Homo sapiens Schlafen family member 5 (SLFN5) (entries 1 to 273 of 546)

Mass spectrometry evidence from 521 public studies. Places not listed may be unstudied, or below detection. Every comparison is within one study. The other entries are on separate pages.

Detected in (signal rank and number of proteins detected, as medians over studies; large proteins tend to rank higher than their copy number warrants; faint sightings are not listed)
naive T cells; rank 210 of 5400 (1 study)
CD4+CCR6+ T cells; rank 200 of 5000 (1 study)
memory T cells; rank 210 of 5500 (1 study)
thymus; rank 260 of 3100 (1 study)
urothelial cells (Homo sapiens with BK polyomavirus); rank 510 of 7500 (1 study)
urothelial cells; rank 540 of 7500 (1 study)
umbilical cord blood; rank 310 of 2200 (1 study)
regulatory T cells; rank 390 of 3100 (1 study)
mesangial cells; rank 640 of 6800 (1 study)
pericytes; rank 640 of 6500 (1 study)
conventional CD4+ T cells; rank 440 of 3000 (1 study)
MRC-5 cells (Homo sapiens with Simian adenovirus Y25 with Severe acute respiratory syndrome coronavirus 2); rank 680 of 5900 (1 study)
CD3+ T cells; rank 510 of 3100 (1 study)
transplanted colon organoids; rank 670 of 4700 (1 study)
low-grade serous ovarian cancer cells; rank 580 of 3400 (1 study)
renal proximal tubular epithelial cells (Homo sapiens with BK polyomavirus); rank 930 of 7500 (1 study)
induced regulatory T cells; rank 650 of 3500 (1 study)
RPMI 8226 cells; rank 780 of 4900 (1 study)
SW1990 cells; rank 990 of 7000 (1 study)
HFFF2 cells; rank 980 of 6700 (1 study)
renal proximal tubular epithelial cells; rank 1100 of 7500 (1 study)
peripheral blood mononuclear cells; rank 950 of 5900 (5 studies, 670 to 2300)
osteoblasts; rank 1100 of 7100 (1 study)
Calu-3 cells (Homo sapiens with Severe acute respiratory syndrome coronavirus 2); rank 1100 of 7400 (3 studies, 860 to 2400)
CD8+ T cells; rank 660 of 2600 (3 studies, 530 to 2000)
pericytes (Homo sapiens with Human immunodeficiency virus 1 with Severe acute respiratory syndrome coronavirus 2); rank 1100 of 6500 (1 study)
pericytes (Homo sapiens with Severe acute respiratory syndrome coronavirus 2); rank 1100 of 6500 (1 study)
activated CD4+ T cells; rank 790 of 3400 (1 study)
adipose tissue mast cells; rank 740 of 3000 (1 study)
tumor; rank 1100 of 6200 (1 study)
bone marrow mesenchymal progenitor cells; rank 840 of 3500 (1 study)
fibroblasts (Homo sapiens with Human betaherpesvirus 5); rank 1200 of 6900 (1 study)
SCaBER cells; rank 1100 of 5400 (1 study)
DKFZ-BT40 cells; rank 1100 of 5600 (1 study)
limbal epithelial stem cells; rank 950 of 4100 (1 study)
SU.86.86 cells; rank 1300 of 7900 (1 study)
H4 cells; rank 1100 of 5100 (1 study)
thoracic aorta; rank 1300 of 6800 (1 study)
MDA-MB-231-LM2 cells; rank 1100 of 5600 (1 study)
TIG-3 cells; rank 1300 of 6700 (1 study)
MRC-5 cells; rank 1100 of 4700 (2 studies, 800 to 1400)
skin mast cells; rank 860 of 2900 (1 study)
Panc 10.05 cells; rank 1200 of 5500 (1 study)
low-grade serous ovarian carcinoma cell lines; rank 1200 of 5500 (1 study)
H441 cells; rank 1400 of 7700 (2 studies, 1400 to 1500)
CD4+ T cells; rank 1400 of 7700 (3 studies, 500 to 2900)
synovial membrane; rank 1400 of 7000 (1 study)
bone marrow mesenchymal stem cells; rank 1200 of 5500 (2 studies, 860 to 1600)
fibroblasts (Homo sapiens with Murine respirovirus); rank 1400 of 7300 (1 study)
melanoma; rank 1500 of 7300 (3 studies, 750 to 2600)
cancer-associated fibroblasts; rank 1400 of 6700 (2 studies, 1300 to 1600)
OKF6/TERT1 cells; rank 1100 of 4100 (1 study)
BJ fibroblasts; rank 880 of 2500 (1 study)
kidney tubular epithelial cells; rank 1700 of 9200 (1 study)
meibomian gland carcinoma cells; rank 1100 of 3800 (1 study)
T cells; rank 1100 of 3900 (6 studies, 690 to 3000)
CD8+ CAR-T cells; rank 1500 of 6400 (1 study)
HaCaT cells; rank 1200 of 3900 (7 studies, 880 to 3200)
A-498 cells; rank 1600 of 7400 (1 study)
U-87 MG cells; rank 1300 of 5200 (4 studies, 440 to 1700)
cultured breast cell line; rank 1600 of 6900 (1 study)
fibroblasts; rank 1600 of 6800 (5 studies, 310 to 3500)
LNCaP AI cells; rank 1600 of 6700 (1 study)
urothelial tumoroids; rank 1200 of 3800 (1 study)
lung adenocarcinoma cells; rank 1600 of 7100 (2 studies)
pleura; rank 1500 of 5500 (1 study)
foreskin fibroblasts; rank 1400 of 5100 (2 studies, 1300 to 1500)
N/TERT keratinocytes; rank 1400 of 4700 (1 study)
pancreatic islets; rank 1400 of 4700 (1 study)
hepatic stellate cells; rank 1600 of 6400 (1 study)
EBC-1 cells; rank 1700 of 7100 (1 study)
HPAC cells; rank 1600 of 6100 (1 study)
MDA-MB-468 cells; rank 1700 of 6700 (3 studies, 1500 to 2100)
CD4+ CAR-T cells; rank 1500 of 5100 (1 study)
NB4 cells; rank 1300 of 3800 (1 study)
WM239A cells; rank 1800 of 7200 (1 study)
UPMD2 cells; rank 1200 of 3200 (1 study)
macrophages; rank 1300 of 3600 (2 studies, 960 to 1700)
HT-1080 cells; rank 1800 of 6600 (4 studies, 970 to 3000)
HMy2.C1R cells; rank 1900 of 7700 (1 study)
skeletal muscle myotubes; rank 1300 of 3400 (2 studies, 1100 to 1500)
skeletal muscle; rank 1500 of 4700 (3 studies, 500 to 2800)
MOLT-4 cells; rank 1700 of 5600 (2 studies, 1600 to 1700)
giant cell tumor of bone cells; rank 1900 of 7000 (1 study)
HFFF-TERT fibroblasts; rank 1900 of 6900 (2 studies, 1600 to 2100)
synovial fibroblasts; rank 1700 of 6000 (1 study)
ovarian carcinoma; rank 1500 of 4400 (1 study)
bone marrow mesenchymal stromal cells; rank 1600 of 4800 (2 studies, 1500 to 1700)
breast tumor; rank 1700 of 5400 (2 studies, 1200 to 2100)
lentoid bodies; rank 2100 of 8700 (1 study)
Calu-3 cells; rank 2000 of 7400 (2 studies, 1200 to 2700)
nasal mucosa; rank 1400 of 4000 (1 study)
cancer cell lines; rank 1900 of 6600 (1 study)
OCI-Ly1 cells; rank 2100 of 7900 (1 study)
H226 cells; rank 1300 of 3100 (1 study)
lung; rank 1600 of 4600 (6 studies, 1200 to 2500)
nasal epithelium ALI culture (Homo sapiens with Severe acute respiratory syndrome coronavirus 2); rank 1500 of 4300 (1 study)
pancreatic tumor; rank 2100 of 8200 (2 studies, 1700 to 2500)
MCF7 and T47D cells; rank 2000 of 7400 (1 study)
CHP-212 cells; rank 1000 of 1900 (1 study)
DAOY cells; rank 1800 of 5900 (2 studies)
iPSC-derived myoblasts; rank 1800 of 5700 (1 study)
NCH82 cells; rank 1200 of 2600 (1 study)
SCC-25 cells; rank 1300 of 3300 (1 study)
SCC13 cells; rank 1600 of 4400 (1 study)
BT40 cells; rank 1600 of 4600 (1 study)
A549 cells (Homo sapiens with Severe acute respiratory syndrome coronavirus 2); rank 1800 of 6000 (2 studies, 1100 to 2600)
HK-2 cells (Homo sapiens with Severe acute respiratory syndrome coronavirus 2); rank 1600 of 4300 (1 study)
adrenal gland; rank 2000 of 6900 (2 studies, 1900 to 2100)
astrocytes (Homo sapiens with Severe acute respiratory syndrome coronavirus 2); rank 1800 of 5600 (1 study)
SK-HEP-1 cells; rank 1500 of 3600 (1 study)
BJ-5ta cells; rank 1900 of 6400 (1 study)
luminal progenitor cells; rank 1900 of 5800 (1 study)
HFFF-TERT fibroblasts (Homo sapiens with human cytomegalovirus); rank 1900 of 5800 (1 study)
mesenchymal stem cells; rank 1700 of 4800 (4 studies, 700 to 2100)
ovarian tumor; rank 2100 of 7300 (3 studies, 1300 to 2800)
VM-Cub-1 cells; rank 1200 of 2400 (1 study)
prostate cancer organoids; rank 2100 of 7100 (1 study)
HFFF-TERT fibroblasts (Homo sapiens with Vaccinia virus); rank 2100 of 6900 (2 studies, 1900 to 2300)
astrocytes (Homo sapiens with Human immunodeficiency virus 1 with Severe acute respiratory syndrome coronavirus 2); rank 1900 of 5600 (1 study)
tumor pericytes; rank 1900 of 5600 (1 study)
SK-BR-3 cells; rank 1900 of 5600 (1 study)
urothelial tumor cells; rank 1500 of 3700 (1 study)
gingival fibroblasts (Homo sapiens with Human alphaherpesvirus 1); rank 1800 of 5200 (1 study)
cultured adipocytes; rank 2000 of 6000 (1 study)
nasal epithelium ALI culture; rank 1700 of 4300 (1 study)
tonsil; rank 1800 of 5000 (1 study)
PL45 cells; rank 1300 of 2500 (1 study)
craniopharyngioma; rank 1600 of 3600 (1 study)
skin fibroblasts; rank 1700 of 4400 (7 studies, 1300 to 4400)
SUM159PT cells; rank 2000 of 6000 (4 studies, 520 to 2800)
ES-2 cells; rank 1800 of 4800 (1 study)
adipose-derived stem cells; rank 1400 of 3100 (1 study)
IMR-90 cells; rank 2300 of 7500 (1 study)
CFPAC-1 cells; rank 1200 of 2300 (1 study)
BT-474 cells; rank 2100 of 6100 (3 studies, 390 to 3300)
skin-derived mast cells; rank 1700 of 4100 (1 study)
myospheres; rank 1300 of 2500 (1 study)
breast; rank 2200 of 6600 (2 studies, 1300 to 3100)
92-1 cells; rank 1500 of 2900 (1 study)
liver sinusoidal endothelial cells; rank 2200 of 6800 (1 study)
ARPE-19 cells; rank 2200 of 6600 (2 studies, 1700 to 2700)
HFFF2 cells (Homo sapiens with Human betaherpesvirus 5); rank 2200 of 6800 (1 study)
EA.hy926 cells; rank 2400 of 7900 (2 studies, 1800 to 3000)
MO3.13 cells; rank 1300 of 2400 (2 studies, 610 to 2100)
lung endothelial cells; rank 2500 of 8500 (1 study)
endometrium; rank 1700 of 4000 (1 study)
LM2 cells; rank 2400 of 7400 (1 study)
cardiac endothelial cells; rank 2500 of 8400 (1 study)
prostate tumor orthograft (Homo sapiens with Mus musculus); rank 1400 of 2700 (1 study)
astrocytes; rank 2100 of 5600 (1 study)
HFFF-TERT fibroblasts (Homo sapiens with Human betaherpesvirus 5); rank 2300 of 7000 (2 studies, 1700 to 2900)
coronary artery smooth muscle cells; rank 1800 of 4000 (1 study)
liver; rank 2400 of 7000 (3 studies, 2400 to 4000)
lung tumor; rank 2000 of 4700 (5 studies, 1400 to 2600)
kidney endothelial cells; rank 2600 of 8500 (1 study)
pancreatic stroma; rank 2100 of 5300 (1 study)
JHOC-5 cells; rank 2400 of 6900 (2 studies, 1600 to 3100)
RPE1 cells; rank 1900 of 4600 (3 studies, 880 to 2500)
head and neck squamous cell carcinoma tumor; rank 2800 of 9200 (1 study)
DKFZ-BT66 cells; rank 2200 of 5700 (1 study)
N/TERT-1 keratinocytes; rank 2400 of 6900 (1 study)
fibroblasts (Homo sapiens with human cytomegalovirus); rank 2400 of 6600 (1 study)
endothelial colony forming cells; rank 2700 of 8300 (1 study)
NCI-H2030 cells; rank 2200 of 5600 (2 studies, 1400 to 3000)
bronchial epithelial cells (Homo sapiens with Severe acute respiratory syndrome coronavirus 2); rank 2100 of 5400 (1 study)
SK-MEL-239 cells; rank 2000 of 4700 (1 study)
HUVEC; rank 2400 of 6500 (5 studies, 2100 to 3600)
SiHa cells (Homo sapiens with Human papillomavirus type 16); rank 1900 of 3900 (1 study)
vertebra bone marrow; rank 2200 of 5400 (1 study)
prostate cancer cells; rank 2700 of 8400 (2 studies, 960 to 4500)
OVCAR-3 cells; rank 2800 of 8700 (2 studies, 2600 to 3000)
soleus muscle; rank 1800 of 3600 (1 study)
organotypic epidermis; rank 2500 of 6700 (1 study)
iPSC-derived endothelial cells; rank 2500 of 6700 (1 study)
epithelial cells; rank 1600 of 2900 (1 study)
midbrain organoids; rank 2400 of 6300 (1 study)
OE33 cells; rank 2000 of 4600 (2 studies, 1200 to 2900)
NCI-H660 cells; rank 3000 of 9500 (1 study)
blood neutrophils; rank 2000 of 4200 (2 studies)
THP-1 macrophages (Homo sapiens with Vaccinia virus); rank 2600 of 7200 (1 study)
brain endothelial cells; rank 2800 of 8500 (1 study)
pelvis; rank 2300 of 5400 (1 study)
hTERT RPE-1 cells; rank 2700 of 7800 (2 studies, 1300 to 4200)
SW480 cells; rank 2600 of 6900 (5 studies, 1800 to 3900)
Tig120 fibroblasts; rank 1800 of 3500 (1 study)
bronchial epithelial cells (Homo sapiens with Severe acute respiratory syndrome-related coronavirus); rank 2300 of 5400 (1 study)
bronchial epithelial cells; rank 2100 of 4600 (2 studies, 2000 to 2200)
oral squamous cell carcinoma; rank 2100 of 4600 (1 study)
HCCLM3 cells; rank 2400 of 5800 (1 study)
HFF-1 cells (Homo sapiens with Human betaherpesvirus 5); rank 2200 of 5100 (1 study)
valve interstitial cells; rank 2700 of 7600 (1 study)
subcutaneous adipose tissue; rank 2200 of 4800 (2 studies, 1600 to 2700)
blood outgrowth endothelial cells; rank 2900 of 8300 (1 study)
1BR3-hTERT cells; rank 2700 of 7400 (1 study)
WI-38 cells; rank 1600 of 2500 (1 study)
exocrine pancreas; rank 2400 of 5800 (2 studies, 860 to 4000)
dermal fibroblasts; rank 2400 of 5700 (8 studies, middle half 1600 to 3200)
iPSC-derived astrocytes; rank 2700 of 6900 (2 studies, 2300 to 3100)
exocrine pancreas parenchyma; rank 2500 of 5900 (1 study)
B cells; rank 2300 of 4900 (2 studies, 1600 to 2900)
LPS141 cells; rank 2600 of 6600 (1 study)
NCI-H1975 cells; rank 2400 of 5500 (2 studies, 1300 to 3600)
osteosarcoma cells; rank 2700 of 7100 (1 study)
placenta barrier model; rank 2700 of 7000 (1 study)
lymphoblastoid cells; rank 2000 of 3600 (2 studies, 1500 to 2400)
podocytes; rank 1700 of 2700 (2 studies)
HPAF-II cells; rank 2000 of 3800 (2 studies, 1800 to 2200)
olfactory mucosa; rank 1900 of 3300 (1 study)
keratinocytes; rank 2100 of 4200 (5 studies, 1000 to 3300)
umbilical vein endothelial cells; rank 2500 of 5900 (3 studies, 2000 to 2700)
MCF10A cells; rank 2800 of 7300 (4 studies, 960 to 3900)
iPSC-derived retinal pigment epithelium; rank 2900 of 7600 (1 study)
BT-549 cells; rank 2800 of 7200 (2 studies, 2700 to 2900)
T24 cells; rank 2900 of 7700 (2 studies, 1200 to 4700)
U251 cells; rank 2500 of 5400 (1 study)
aortic endothelial cells; rank 3100 of 8600 (1 study)
monocytes (Homo sapiens with Zika virus); rank 1800 of 2800 (1 study)
Hs 766T cells; rank 1800 of 2700 (1 study)
MNT-1 cells; rank 2600 of 5800 (2 studies, 1700 to 3400)
LS1034 cells; rank 3000 of 7900 (1 study)
intracellular in epithelial cells (Pseudomonas aeruginosa with Homo sapiens); rank 2200 of 4200 (1 study)
adipocytes; rank 1900 of 3000 (1 study)
skull bone marrow; rank 2300 of 4300 (1 study)
lung microvascular endothelial cells; rank 2300 of 4600 (1 study)
metastatic pancreatic ductal adenocarcinoma tumor; rank 2900 of 7000 (1 study)
NIH:OVCAR-3 cells; rank 2400 of 4900 (1 study)
HT-29 cells; rank 3300 of 9400 (2 studies, 2800 to 3900)
iPSC-derived macrophages; rank 2900 of 7200 (2 studies, 2900 to 3000)
chronic lymphocytic leukemia cells; rank 2100 of 3600 (2 studies, 1300 to 2900)
skull; rank 2500 of 5100 (1 study)
MDA-MB-231 cells; rank 2800 of 6400 (13 studies, middle half 2100 to 3300)
liver endothelial cells; rank 3200 of 8400 (1 study)
monocytes; rank 1900 of 2800 (1 study)
SEM cells; rank 3200 of 8100 (1 study)
RKO cells; rank 3000 of 7100 (4 studies, 1300 to 4900)
MM.1S cells; rank 3100 of 7600 (2 studies, 2600 to 3600)
HPNE cells; rank 2500 of 4900 (1 study)
MEL202 R625G-DEG cells; rank 3100 of 7900 (1 study)
HCC1937 cells; rank 2200 of 4100 (1 study)
PC-3 cells; rank 2900 of 6900 (7 studies, 1500 to 5000)
cholangiocytes; rank 3100 of 7500 (1 study)
vertebra; rank 2700 of 5700 (1 study)
THP-1 macrophages; rank 2800 of 6300 (2 studies, 2400 to 3200)
esophagus; rank 2700 of 5900 (2 studies, 1800 to 3600)
A549 cells (Homo sapiens with Influenza A virus); rank 3300 of 8600 (3 studies, 1600 to 3300)
A549 cells; rank 3100 of 7400 (15 studies, middle half 2300 to 4100)
T47D cells; rank 2700 of 5600 (5 studies, 1200 to 4000)
HFF-1 cells (Homo sapiens with Monkeypox virus); rank 2000 of 3000 (1 study)
SK-N-SH cells (Homo sapiens with Severe acute respiratory syndrome coronavirus 2); rank 2400 of 4600 (1 study)
pelvis bone marrow; rank 2700 of 5500 (1 study)
aortic smooth muscle cells; rank 2600 of 5300 (1 study)
HFF-1 cells; rank 2500 of 4700 (4 studies, 2000 to 2800)
brain microvascular endothelial cells; rank 2600 of 5100 (4 studies, 1600 to 3700)
high-grade glioma; rank 2500 of 4600 (1 study)
KGN cells; rank 2500 of 4600 (2 studies, 2200 to 2800)
SK-MEL-28 cells; rank 3800 of 11000 (1 study)
trophectoderm stem cells; rank 2000 of 3000 (1 study)
urinary bladder; rank 2500 of 4600 (1 study)
endothelial cells; rank 2500 of 4300 (1 study)
Capan-2 cells; rank 2600 of 4900 (1 study)
hESC-derived organoids; rank 3200 of 7200 (1 study)
monocyte-derived macrophages; rank 2700 of 5000 (4 studies, 2100 to 3100)
HGEK-16 gingival keratinocytes (Homo sapiens with Aggregatibacter actinomycetemcomitans); rank 2200 of 3300 (1 study)
embryonic stem cells; rank 3700 of 9300 (2 studies, 3600 to 3800)
Jurkat cells; rank 3300 of 7100 (10 studies, middle half 2400 to 4200)
dental pulp stem cells; rank 2500 of 4400 (1 study)
Burkitt lymphoma tumor; rank 2700 of 4900 (1 study)
HLE-B3 cells; rank 2600 of 4600 (1 study)
KYSE-270 cells; rank 3500 of 8300 (1 study)
dermal microvascular endothelial cells; rank 3200 of 6700 (2 studies, 2100 to 4200)
Hs 578T cells; rank 3000 of 5800 (1 study)
bone marrow stromal stem cells; rank 2400 of 3700 (1 study)